## ZIC2 – Zinc finger protein ZIC 2, Homo sapiens

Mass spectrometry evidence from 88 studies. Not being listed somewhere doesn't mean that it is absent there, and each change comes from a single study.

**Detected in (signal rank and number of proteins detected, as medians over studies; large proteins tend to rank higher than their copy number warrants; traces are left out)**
- Flp-In T-REx 293 cells: rank 2200 of 8300 (1 study)
- induced pluripotent stem cells: rank 2300 of 7700 (14 studies, middle half 1700 to 3200)
- Flp-In 293 cells: rank 2500 of 7700 (1 study)
- iPSC-derived cardiomyocyte differentiation culture: rank 2000 of 4400 (1 study)
- embryoid bodies: rank 2700 of 7200 (1 study)
- T-REx-293 cells: rank 3000 of 8900 (1 study)
- iPSC-derived neurons: rank 2400 of 5700 (4 studies, 2100 to 5400)
- embryonic stem cells: rank 2900 of 6900 (5 studies, 1500 to 6400)
- H9 embryonic stem cells: rank 2400 of 4600 (1 study)
- 2-cell embryo: rank 3000 of 6100 (1 study)
- NCI-H660 cells: rank 3800 of 9500 (1 study)
- cerebral organoids: rank 3200 of 6800 (3 studies, 2700 to 5000)
- LNCaP cells: rank 3900 of 8800 (1 study)
- HEK293T cells: rank 3600 of 7300 (12 studies, middle half 3100 to 4100)
- HEK293 Flp-In cells: rank 4000 of 8400 (1 study)
- QBI-293 cells: rank 3700 of 7000 (1 study)
- HEK293 cells: rank 3800 of 7300 (17 studies, middle half 3100 to 4400)
- medulloblastoma: rank 3900 of 7700 (2 studies, 3400 to 4400)
- induced neurons: rank 3400 of 5400 (2 studies, 1700 to 5100)
- pluripotent stem cells: rank 3600 of 5600 (1 study)
- medulloblastoma tumor: rank 4400 of 8300 (1 study)
- brain organoids (Homo sapiens with Oropouche virus): rank 3500 of 5200 (1 study)
- iPSC-derived midbrain progenitor cells: rank 4100 of 6700 (1 study)
- H441 cells: rank 4500 of 7600 (1 study)
- THP-1 cells: rank 4300 of 6400 (1 study)
- iPSC-derived cardiac cells: rank 4400 of 6800 (1 study)
- Ishikawa cells: rank 4600 of 6800 (1 study)

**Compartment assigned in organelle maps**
- nucleus: Flp-In 293 cells, HEK293 cells
- cytosol, including cytoskeleton: HCC827 cells
- plasma membrane (UniProt gives nucleus and cytoplasm): NCI-H322 cells

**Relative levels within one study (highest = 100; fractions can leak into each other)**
- BT-549 cells 100, HCC1599 cells 92, MDA-MB-468 cells 49, MDA-MB-231 cells 47, down to SUM185PE cells 36
- embryoid bodies 100, induced pluripotent stem cells 64, foreskin fibroblasts 20
- HAL-01 cells 100, CCRF-HSB-2 cells 88, SUP-B15 cells 75, NALM-16 cells 54, down to Kasumi-2 cells 7
- induced pluripotent stem cells 100

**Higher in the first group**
- influenza A virus infection (18 h) vs mock [human A549 cells]: 1.8× (n=3)
- embryoid bodies vs iPSCs [embryoid bodies differentiated from human hi12 iPSCs vs human hi12 induced pluripotent stem cells]: 1.5× (n=3)
- MLN4924 (2 µM, 24 h) vs DMSO [human HEK293T cells]: 1.8× (n=3)
- chronic heat stress 39 °C for 1 day vs 37 °C, wild type [human HEK293T cells]: 2.2× (n=3)
- chronic heat stress 39 °C for 4 days vs 37 °C, wild type [human HEK293T cells]: 2× (n=3)
- chronic heat stress 39 °C for 4 days vs 37 °C, Hsp90α knockout [human HEK293T cells]: 1.5× (n=3)
- day 15 vs day 9 of differentiation [human iPSC-derived NGN2-induced glial-free excitatory neurons (igNeurons) differentiated from iPSCs]: 2.2× (n=3)
- iPSC 201B7 vs parental dermal fibroblasts [human induced pluripotent stem cells 201B7 vs human dermal fibroblasts HDF1388 in culture]: quantified only in iPSC (n=3)
- DOT1L inhibitor plus EZH2 inhibitor vs DMSO [human OCI-Ly18 diffuse large B cell lymphoma cells]: 1.7× (n=4)

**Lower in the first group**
- SARS-CoV-2 infection (24 h) vs mock [human A549-ACE2 cells]: 1.7× (n=4)
- novel reassortant OROV infection vs mock [brain organoids derived from human induced pluripotent stem cells]: 5× (n=3)
- cortical organoids (IDMA medium) vs undifferentiated iPSCs [10-week cortical organoids differentiated from human induced pluripotent stem cells vs human induced pluripotent stem cells (UCLiOO017-A-1 line)]: quantified only in iPSC (n=3)
- covalent PIN1 inhibitor CL41 vs DMSO [cultured human cells]: 1.8× (n=2)
- covalent PIN1 inhibitor CL71 vs DMSO [cultured human cells]: 1.4× (n=2)
- embryoid body differentiation vs undifferentiated stem cells [embryoid bodies differentiated from human H9 embryonic stem cells vs human H9 embryonic stem cells]: 1.3× (n=3)
- DAP5 shRNA knockdown vs non-targeting shRNA [human H9 embryonic stem cells grown on Matrigel after passage on mouse feeder fibroblasts]: 2.8× (n=4)
- auxin-induced UPF1 depletion (6 h) vs DMSO [human HCT116 cells with auxin-inducible degron-tagged UPF1]: 2× (n=4)
- auxin-induced UPF1 depletion (12 h) vs DMSO [human HCT116 cells with auxin-inducible degron-tagged UPF1]: 2.1× (n=3)
- auxin-induced UPF1 depletion (15 h) vs DMSO [human HCT116 cells with auxin-inducible degron-tagged UPF1]: 1.6× (n=5)
- auxin-induced UPF1 depletion (18 h) vs DMSO [human HCT116 cells with auxin-inducible degron-tagged UPF1]: 1.9× (n=5)
- auxin-induced UPF1 depletion (24 h) vs DMSO [human HCT116 cells with auxin-inducible degron-tagged UPF1]: 2.6× (n=4)
- NDUFAF1 knockout vs wild type [human HEK293T cells]: 1.6× (n=3)
- NDUFAF4 knockout vs wild type [human HEK293T cells]: 1.9× (n=3)
- NDUFB3 knockout vs wild type [human HEK293T cells]: 1.5× (n=3)
- Ngn2-induced neurons (18 days) vs hiPSCs [human hiPSC-derived Ngn2-induced neurons vs human hiPSCs]: 74× (n=2)
- day 1 vs day 0 of neuronal differentiation [H9 human embryonic stem cells differentiating into induced neurons by NGN2 induction]: 5.3× (n=2)
- day 2 vs day 0 of neuronal differentiation [H9 human embryonic stem cells differentiating into induced neurons by NGN2 induction]: 10× (n=2)
- day 4 vs day 0 of neuronal differentiation [H9 human embryonic stem cells differentiating into induced neurons by NGN2 induction]: 4.7× (n=2)
- day 6 vs day 0 of neuronal differentiation [H9 human embryonic stem cells differentiating into induced neurons by NGN2 induction]: 5.5× (n=2); this study has 4 more such comparisons
- day 7 of neuronal induction vs undifferentiated iPSCs [human iPSC-derived cells carrying doxycycline-inducible NGN2, cultured feeder-free]: 5.4× (n=3)
- day 14 of neuronal induction vs undifferentiated iPSCs [human iPSC-derived cells carrying doxycycline-inducible NGN2, cultured feeder-free]: 4.8× (n=3)
- iPSC-derived endothelial cells (day 21) vs undifferentiated iPSCs [human iPSC-derived endothelial cells vs human induced pluripotent stem cells]: quantified only in iPSC (n=3)
- day 3 of neuronal differentiation vs undifferentiated iPSCs [human KOLF2.1J iPSCs differentiated into neurons in culture]: 2.4× (n=5)
- day 7 of neuronal differentiation vs undifferentiated iPSCs [human KOLF2.1J iPSCs differentiated into neurons in culture]: 2.4× (n=5)
- day 10 of neuronal differentiation vs undifferentiated iPSCs [human KOLF2.1J iPSCs differentiated into neurons in culture]: 7.6× (n=5)
- day 21 of neuronal differentiation vs undifferentiated iPSCs [human KOLF2.1J iPSCs differentiated into neurons in culture]: 5.5× (n=5)
- day 28 of neuronal differentiation vs undifferentiated iPSCs [human KOLF2.1J iPSCs differentiated into neurons in culture]: 5.6× (n=5)
- day 5 vs day 0 of doxycycline-induced NGN3 differentiation [human NGN3-inducible iPSC-derived neurons (NGN3m line) differentiated in culture]: quantified only in Day 0 (n=3)
- day 7 of differentiation vs day 0 iPSCs [human Ff-I01 iPSCs differentiated into hepatocyte-like cells in 2D culture]: 2× (n=3)
- day 9 of differentiation vs day 0 iPSCs [human Ff-I01 iPSCs differentiated into hepatocyte-like cells in 2D culture]: 2.4× (n=3)
- day 11 of differentiation vs day 0 iPSCs [human Ff-I01 iPSCs differentiated into hepatocyte-like cells in 2D culture]: 2.1× (n=3)
- day 13 of differentiation vs day 0 iPSCs [human Ff-I01 iPSCs differentiated into hepatocyte-like cells in 2D culture]: 2.8× (n=3)
- day 21 of differentiation vs day 0 iPSCs [human Ff-I01 iPSCs differentiated into hepatocyte-like cells in 2D culture]: 3.1× (n=3)
- compound T (48 h) vs DMSO [human LNCaP cells]: 4.6× (n=3)
- day 15 of differentiation vs day 0, wild type [human LUHMES cells differentiated towards neurons in culture]: quantified only in WT day 0 (n=3)
- PRLX-93936 (500 nM, 6 h) vs DMSO [human PANC-1 pancreatic cancer cells]: 1.9× (n=2)
- PRLX-93936 (500 nM, 10 h) vs DMSO [human PANC-1 pancreatic cancer cells]: 2× (n=3)

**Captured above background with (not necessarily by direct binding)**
- EYA4-APEX vs cytosolic APEX [APEX proximity-labelling streptavidin pull-downs from human HEK293 cells expressing mu-opioid receptor]: 5× (n=3)
- eGFP-FAN1 pull-down vs parental cells without GFP-FAN1 [GFP-Trap pull-downs from nuclear-enriched extracts of human HEK293 Flp-In T-REx cells]: 55× (n=4)
- Flag-YTHDC1 pull-down vs empty vector pull-down [anti-FLAG pull-downs from human HEK293T cells]: quantified only in YTHDC1 WT (n=3)

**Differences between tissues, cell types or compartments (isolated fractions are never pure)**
- fibroblasts vs iPSCs [Homo sapiens]: 3.2× lower (n=3)
- nuclear fraction vs cytoplasmic fraction [Homo sapiens HEK293F cells]: quantified only in nucleus input (n=4)
- HUVECs vs iPSCs [Homo sapiens]: quantified only in iPSC (n=3)
- hiPS cells vs HEK293 cells, both carrying inducible KRAB-dCas9 [Homo sapiens]: 8× higher (n=3)
- nucleus vs cytosol [human neural stem cells]: 3.9× higher (n=4)